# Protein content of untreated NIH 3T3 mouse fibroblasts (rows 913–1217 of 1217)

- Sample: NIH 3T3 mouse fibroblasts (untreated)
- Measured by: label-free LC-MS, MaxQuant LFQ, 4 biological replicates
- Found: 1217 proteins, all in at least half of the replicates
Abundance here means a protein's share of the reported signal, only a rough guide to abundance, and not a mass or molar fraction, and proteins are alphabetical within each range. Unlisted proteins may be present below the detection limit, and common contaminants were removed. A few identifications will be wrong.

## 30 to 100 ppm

| Gene | Protein |
| --- | --- |
| Aaas | Aladin |
| Abcf1 | ATP-binding cassette sub-family F member 1 |
| Acaca | Acetyl-CoA carboxylase 1 |
| Acin1 | Apoptotic chromatin condensation inducer in the nucleus |
| Aco1 | Cytoplasmic aconitate hydratase |
| Actl6a | Actin-like protein 6A |
| Actr1b | Beta-centractin |
| Arf6 | ADP-ribosylation factor 6 |
| Arl1 | ADP-ribosylation factor-like protein 1 |
| Atad3a | ATPase family AAA domain-containing protein 3A |
| Cfdp1 | Craniofacial development protein 1 |
| Ckap5 | Cytoskeleton-associated protein 5 |
| Clint1 | Clathrin interactor 1 |
| Comtd1 | Catechol O-methyltransferase domain-containing protein 1 |
| Copb2 | Coatomer subunit beta' |
| Copz1 | Coatomer subunit zeta-1 |
| Cpsf7 | Cleavage and polyadenylation specificity factor subunit 7 |
| Cryz | Quinone oxidoreductase |
| Csnk1a1 | Casein kinase I isoform alpha |
| Cstf1 | Cleavage stimulation factor subunit 1 |
| Ctnnd1 | Catenin delta-1 |
| Cul1 | Cullin-1 |
| Cul4a | Cullin-4A |
| Dad1 | Dolichyl-diphosphooligosaccharide--protein glycosyltransferase subunit DAD1 |
| Dap3 | Small ribosomal subunit protein mS29 |
| Ddx18 | ATP-dependent RNA helicase DDX18 |
| Ddx27 | Probable ATP-dependent RNA helicase DDX27 |
| Ddx46 | Probable ATP-dependent RNA helicase DDX46 |
| Ehd2 | EH domain-containing protein 2 |
| Eif1ax | Eukaryotic translation initiation factor 1A, X-chromosomal |
| Eif2b4 | Translation initiation factor eIF2B subunit delta |
| Eif4e | Eukaryotic translation initiation factor 4E |
| Eif4g2 | Eukaryotic translation initiation factor 4 gamma 2 |
| Eif6 | Eukaryotic translation initiation factor 6 |
| Emd | Emerin |
| Epm2aip1 | EPM2A-interacting protein 1 |
| Eps8 | Epidermal growth factor receptor kinase substrate 8 |
| Erp44 | Endoplasmic reticulum resident protein 44 |
| Ethe1 | Persulfide dioxygenase ETHE1, mitochondrial |
| Fam98a | Protein FAM98A |
| Far1 | Fatty acyl-CoA reductase 1 |
| Fkbp11 | Peptidyl-prolyl cis-trans isomerase FKBP11 |
| Fubp3 | Far upstream element (FUSE)-binding protein 3 |
| G3bp2 | Ras GTPase-activating protein-binding protein 2 |
| Gdi1 | Rab GDP dissociation inhibitor alpha |
| Glod4 | Glyoxalase domain-containing protein 4 |
| Hk1 | Hexokinase-1 |
| Hnrnpdl | Heterogeneous nuclear ribonucleoprotein D-like |
| Hspa1a/Hspa1b | Heat shock 70 kDa protein 1A |
| Inf2 | Inverted formin-2 |
| Ivd | Isovaleryl-CoA dehydrogenase, mitochondrial |
| Kif2a | Kinesin-like protein KIF2A |
| Kpna4 | Importin subunit alpha-3 |
| Kpna6 | Importin subunit alpha-7 |
| Larp1 | La-related protein 1 |
| Lmnb2 | Lamin-B2 |
| Lrrc40 | Leucine-rich repeat-containing protein 40 |
| Lsm2 | U6 snRNA-associated Sm-like protein LSm2 |
| Mesd | LRP chaperone MESD |
| Mlec | Malectin |
| Mms19 | MMS19 nucleotide excision repair protein homolog |
| Mta3 | Metastasis-associated protein MTA3 |
| Mthfd2 | Bifunctional methylenetetrahydrofolate dehydrogenase/cyclohydrolase, mitochondrial |
| Mvk | Mevalonate kinase |
| Mvp | Major vault protein |
| Myg1 | MYG1 exonuclease |
| Ncbp1 | Nuclear cap-binding protein subunit 1 |
| Ndufa9 | NADH dehydrogenase [ubiquinone] 1 alpha subcomplex subunit 9, mitochondrial |
| Nmt2 | Glycylpeptide N-tetradecanoyltransferase 2 |
| Nnt | NAD(P) transhydrogenase, mitochondrial |
| Nop2 | 28S rRNA (cytosine-C(5))-methyltransferase |
| Nploc4 | Nuclear protein localization protein 4 homolog |
| Nr2f2/Nr2f1 | COUP transcription factor 2 |
| Nup37 | Nucleoporin Nup37 |
| Nup93 | Nuclear pore complex protein Nup93 |
| P4ha1 | Prolyl 4-hydroxylase subunit alpha-1 |
| Pak2/Pak3 | Serine/threonine-protein kinase PAK 2 |
| Pakap | PALM2-AKAP2 fusion protein |
| Pck2 | Phosphoenolpyruvate carboxykinase [GTP], mitochondrial |
| Pdlim5 | PDZ and LIM domain protein 5 |
| Pelp1 | Proline-, glutamic acid- and leucine-rich protein 1 |
| Pigs | GPI-anchor transamidase component PIGS |
| Pitpnb | Phosphatidylinositol transfer protein beta isoform |
| Pno1 | RNA-binding protein PNO1 |
| Poldip3 | Polymerase delta-interacting protein 3 |
| Ppat | Amidophosphoribosyltransferase |
| Ppp2r2a/Ppp2r2d/Ppp2r2b | Serine/threonine-protein phosphatase 2A 55 kDa regulatory subunit B alpha isoform |
| Prim2 | DNA primase large subunit |
| Prkar2a | cAMP-dependent protein kinase type II-alpha regulatory subunit |
| Prpf31 | U4/U6 small nuclear ribonucleoprotein Prp31 |
| Prpsap2 | Phosphoribosyl pyrophosphate synthase-associated protein 2 |
| Prrx1/Prrx2 | Paired mesoderm homeobox protein 1 |
| Psip1 | PC4 and SFRS1-interacting protein |
| Pycr2 | Pyrroline-5-carboxylate reductase 2 |
| Rab10 | Ras-related protein Rab-10 |
| Rab18 | Ras-related protein Rab-18 |
| Rap1gds1 | Rap1 GTPase-GDP dissociation stimulator 1 |
| Rbfox2/Rbfox1 | RNA binding protein fox-1 homolog 2 |
| Rbm14 | RNA-binding protein 14 |
| Rfc5 | Replication factor C subunit 5 |
| Rhoc | Rho-related GTP-binding protein RhoC |
| RO60 | RNA-binding protein Ro60 |
| Rpf2 | Ribosome production factor 2 homolog |
| Rps6ka3 | Ribosomal protein S6 kinase alpha-3 |
| RtcA | RNA 3'-terminal phosphate cyclase |
| Sec11a | Signal peptidase complex catalytic subunit SEC11A |
| Sec61a1 | Protein transport protein Sec61 subunit alpha isoform 1 |
| Sf1 | Splicing factor 1 |
| Sf3b6 | Splicing factor 3B subunit 6 |
| Sfxn1 | Sideroflexin-1 |
| Skic8 | Superkiller complex protein 8 |
| Skp1 | S-phase kinase-associated protein 1 |
| Slc2a1 | Solute carrier family 2, facilitated glucose transporter member 1 |
| Sqstm1 | Sequestosome-1 |
| Srpra | Signal recognition particle receptor subunit alpha |
| Srrt | Serrate RNA effector molecule homolog |
| Stt3a | Dolichyl-diphosphooligosaccharide--protein glycosyltransferase subunit STT3A |
| Surf4 | Surfeit locus protein 4 |
| Thop1 | Thimet oligopeptidase |
| Tk1 | Thymidine kinase, cytosolic |
| Tmed9 | Transmembrane emp24 domain-containing protein 9 |
| Tmem214 | Transmembrane protein 214 |
| Tmem33 | Transmembrane protein 33 |
| Tmx1 | Thioredoxin-related transmembrane protein 1 |
| Top2b | DNA topoisomerase 2-beta |
| Trip13 | Pachytene checkpoint protein 2 homolog |
| Tsg101 | Tumor susceptibility gene 101 protein |
| Tuba4a | Tubulin alpha-4A chain |
| Txndc12 | Thioredoxin domain-containing protein 12 |
| Txndc9 | Thioredoxin domain-containing protein 9 |
| Ube4b | Ubiquitin conjugation factor E4 B |
| Usp15 | Ubiquitin carboxyl-terminal hydrolase 15 |
| Vps29 | Vacuolar protein sorting-associated protein 29 |
| Vps4a | Vacuolar protein sorting-associated protein 4A |
| Wdr82 | WD repeat-containing protein 82 |

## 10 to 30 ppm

| Gene name | Name |
| --- | --- |
| Aarsd1 | Alanyl-tRNA editing protein Aarsd1 |
| Acad9 | Complex I assembly factor ACAD9, mitochondrial |
| Akt1 | RAC-alpha serine/threonine-protein kinase |
| Aldh16a1 | Aldehyde dehydrogenase family 16 member A1 |
| Ap2m1 | AP-2 complex subunit mu |
| Apbb1ip | Amyloid beta A4 precursor protein-binding family B member 1-interacting protein |
| Arf4 | ADP-ribosylation factor |
| Arl2 | ADP-ribosylation factor-like protein 2 |
| Atad1 | Outer mitochondrial transmembrane helix translocase |
| AW551984 | von Willebrand factor A domain-containing protein 5A |
| Banf1 | Barrier-to-autointegration factor |
| Bax | Apoptosis regulator BAX |
| Baz1b | Tyrosine-protein kinase BAZ1B |
| Brix1 | Ribosome biogenesis protein BRX1 homolog |
| Bud31 | Protein BUD31 homolog |
| Cand2 | Cullin-associated NEDD8-dissociated protein 2 |
| Cdipt | CDP-diacylglycerol--inositol 3-phosphatidyltransferase |
| Cdk6 | Cyclin-dependent kinase 6 |
| Cebpz | CCAAT/enhancer-binding protein zeta |
| Clptm1 | Putative lipid scramblase CLPTM1 |
| Cnot1 | CCR4-NOT transcription complex subunit 1 |
| Crkl | Crk-like protein |
| Csnk1d/Csnk1e | Casein kinase I isoform delta |
| Ctnna1 | Catenin alpha-1 |
| Ctnnb1 | Catenin beta-1 |
| Cyb5r1 | NADH-cytochrome b5 reductase 1 |
| Cyp20a1 | Cytochrome P450 20A1 |
| Ddx47 | Probable ATP-dependent RNA helicase DDX47 |
| Ddx50 | ATP-dependent RNA helicase DDX50 |
| Dhcr24 | Delta(24)-sterol reductase |
| Dkc1 | H/ACA ribonucleoprotein complex subunit DKC1 |
| Dock7 | Dedicator of cytokinesis protein 7 |
| Dut | Deoxyuridine 5'-triphosphate nucleotidohydrolase |
| Ech1 | Delta(3,5)-Delta(2,4)-dienoyl-CoA isomerase, mitochondrial |
| Efhd2 | EF-hand domain-containing protein D2 |
| Eif2b2 | Translation initiation factor eIF2B subunit beta |
| Eif2b5 | Translation initiation factor eIF2B subunit epsilon |
| Elp3 | Elongator complex protein 3 |
| Emc1 | ER membrane protein complex subunit 1 |
| Eps15 | Epidermal growth factor receptor substrate 15 |
| Exosc1 | Exosome complex component CSL4 |
| Fads2 | Acyl-CoA 6-desaturase |
| Faf2 | FAS-associated factor 2 |
| Fah | Fumarylacetoacetase |
| Fam114a2 | Protein FAM114A2 |
| Fam162a | Protein FAM162A |
| Fam50a | Protein FAM50A |
| Fkbp9 | Peptidyl-prolyl cis-trans isomerase FKBP9 |
| Flii | Protein flightless-1 homolog |
| Fn1 | Fibronectin |
| Gabpa | GA-binding protein alpha chain |
| Galk2 | N-acetylgalactosamine kinase |
| Golt1b | Vesicle transport protein GOT1B |
| Grb10 | Growth factor receptor-bound protein 10 |
| Grpel1 | GrpE protein homolog 1, mitochondrial |
| Hdhd3 | Haloacid dehalogenase-like hydrolase domain-containing protein 3 |
| Hells | Lymphocyte-specific helicase |
| Hk2 | Hexokinase-2 |
| Hmbs | Porphobilinogen deaminase |
| Hmox2 | Heme oxygenase 2 |
| Hnrnpll | Heterogeneous nuclear ribonucleoprotein L-like |
| Iars2 | Isoleucine--tRNA ligase, mitochondrial |
| Imp3 | U3 small nucleolar ribonucleoprotein protein IMP3 |
| Itga6 | Integrin alpha-6 |
| Kntc1 | Kinetochore-associated protein 1 |
| Ktn1 | Kinectin |
| Lrrc41 | Leucine-rich repeat-containing protein 41 |
| Lss | Lanosterol synthase |
| Map1s | Microtubule-associated protein 1S |
| Map2k3 | Dual specificity mitogen-activated protein kinase kinase 3 |
| Mapk3 | Mitogen-activated protein kinase 3 |
| Me2 | NAD-dependent malic enzyme, mitochondrial |
| Mfge8 | Lactadherin |
| Mgst2 | Microsomal glutathione S-transferase 2 |
| Mlkl | Mixed lineage kinase domain-like protein |
| Mpp1 | 55 kDa erythrocyte membrane protein |
| Mrps34 | Small ribosomal subunit protein mS34 |
| Mrps5 | Small ribosomal subunit protein uS5m |
| Mrps6 | Small ribosomal subunit protein bS6m |
| Mrto4 | mRNA turnover protein 4 homolog |
| Mta2 | Metastasis-associated protein MTA2 |
| Mtdh | Protein LYRIC |
| Myadm | Myeloid-associated differentiation marker |
| Nat10 | RNA cytidine acetyltransferase |
| Ncapg | Non-SMC condensin I complex, subunit G |
| Nln | Neurolysin, mitochondrial |
| Nmt1 | Glycylpeptide N-tetradecanoyltransferase 1 |
| Noc2l | Nucleolar complex protein 2 homolog |
| Noc4l | Nucleolar complex protein 4 homolog |
| Nt5c2 | Cytosolic purine 5'-nucleotidase |
| Numa1 | Nuclear mitotic apparatus protein 1 |
| Nup43 | Nucleoporin Nup43 |
| Nxf1 | Nuclear RNA export factor 1 |
| Ociad1 | OCIA domain-containing protein 1 |
| Oga | Protein O-GlcNAcase |
| Ogt | UDP-N-acetylglucosamine--peptide N-acetylglucosaminyltransferase 110 kDa subunit |
| Osbp | Oxysterol-binding protein 1 |
| Paf1 | RNA polymerase II-associated factor 1 homolog |
| Pank3/Pank1 | Pantothenate kinase 3 |
| Pbdc1 | Protein PBDC1 |
| Pdcd6 | Programmed cell death protein 6 |
| Pdk3 | [Pyruvate dehydrogenase (acetyl-transferring)] kinase isozyme 3, mitochondrial |
| Pef1 | Peflin |
| Pfkl | ATP-dependent 6-phosphofructokinase, liver type |
| Plaa | Phospholipase A-2-activating protein |
| Polr2b | DNA-directed RNA polymerase II subunit RPB2 |
| Ppm1f | Protein phosphatase 1F |
| Ppm1g | Protein phosphatase 1G |
| Ppp6r3 | Serine/threonine-protein phosphatase 6 regulatory subunit 3 |
| Prmt3 | Protein arginine N-methyltransferase 3 |
| Prps2 | Ribose-phosphate pyrophosphokinase 2 |
| Psme3 | Proteasome activator complex subunit 3 |
| Psmg1 | Proteasome assembly chaperone 1 |
| Ranbp3 | Ran-binding protein 3 |
| Rbm8a | RNA-binding protein 8A |
| Rfc4 | Replication factor C subunit 4 |
| Rin1 | Ras and Rab interactor 1 |
| Rnmt | mRNA cap guanine-N(7) methyltransferase |
| Rpl29 | Large ribosomal subunit protein eL29 |
| Rrp1 | Ribosomal RNA processing protein 1 homolog A |
| S100a10 | Protein S100-A10 |
| Sar1b | Small COPII coat GTPase SAR1B |
| Sart3 | Spliceosome associated factor 3, U4/U6 recycling protein |
| Sbds | Ribosome maturation protein SBDS |
| Sec24b | SEC24 homolog B, COPII coat complex component |
| Sgta | Small glutamine-rich tetratricopeptide repeat-containing protein alpha |
| Smarcb1 | SWI/SNF-related matrix-associated actin-dependent regulator of chromatin subfamily B member 1 |
| Smarce1 | SWI/SNF-related matrix-associated actin-dependent regulator of chromatin subfamily E member 1 |
| Smyd5 | Protein-lysine N-trimethyltransferase SMYD5 |
| Snap29 | Synaptosomal-associated protein 29 |
| Snx1 | Sorting nexin-1 |
| Srpk1 | SRSF protein kinase 1 |
| Sucla2 | Succinate--CoA ligase [ADP-forming] subunit beta, mitochondrial |
| Tecr | Very-long-chain enoyl-CoA reductase |
| Thbs1 | Thrombospondin-1 |
| Thoc2 | THO complex subunit 2 |
| Tm9sf3 | Transmembrane 9 superfamily member 3 |
| Tmx2 | Thioredoxin-related transmembrane protein 2 |
| Trappc3 | Trafficking protein particle complex subunit 3 |
| Trmt5 | tRNA (guanine(37)-N(1))-methyltransferase |
| Ubap2l | Ubiquitin-associated protein 2-like |
| Ube2o | (E3-independent) E2 ubiquitin-conjugating enzyme UBE2O |
| Ublcp1 | Ubiquitin-like domain-containing CTD phosphatase 1 |
| Uqcrb | Cytochrome b-c1 complex subunit 7 |
| Urod | Uroporphyrinogen decarboxylase |
| Vbp1 | Prefoldin subunit 3 |
| Vps25 | Vacuolar protein-sorting-associated protein 25 |
| Wdr12 | Ribosome biogenesis protein WDR12 |
| Wdr43 | WD repeat-containing protein 43 |
| Zc3h15 | Zinc finger CCCH domain-containing protein 15 |
| Zmpste24 | CAAX prenyl protease 1 homolog |
| Zpr1 | Zinc finger protein ZPR1 |

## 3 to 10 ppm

| Symbol | Description |
| --- | --- |
| Abhd5 | 1-acylglycerol-3-phosphate O-acyltransferase ABHD5 |
| Acsf2 | Medium-chain acyl-CoA ligase ACSF2, mitochondrial |
| Akt2 | RAC-beta serine/threonine-protein kinase |
| Anln | Anillin |
| Atp6v1e1 | V-type proton ATPase subunit E 1 |
| Cpox | Oxygen-dependent coproporphyrinogen-III oxidase, mitochondrial |
| Dhx36 | ATP-dependent DNA/RNA helicase DHX36 |
| Dnajc10 | DnaJ homolog subfamily C member 10 |
| Gstm5 | Glutathione S-transferase Mu 5 |
| Huwe1 | E3 ubiquitin-protein ligase HUWE1 |
| Isyna1 | Inositol-3-phosphate synthase 1 |
| Kdelr2 | ER lumen protein-retaining receptor 2 |
| Naa20 | N-alpha-acetyltransferase 20 |
| Nup205 | Nup205 protein |
| Plod2 | Procollagen-lysine,2-oxoglutarate 5-dioxygenase 2 |
| Psmd10 | 26S proteasome non-ATPase regulatory subunit 10 |
| Ptpn11 | Tyrosine-protein phosphatase non-receptor type 11 |
| Tspo | Translocator protein |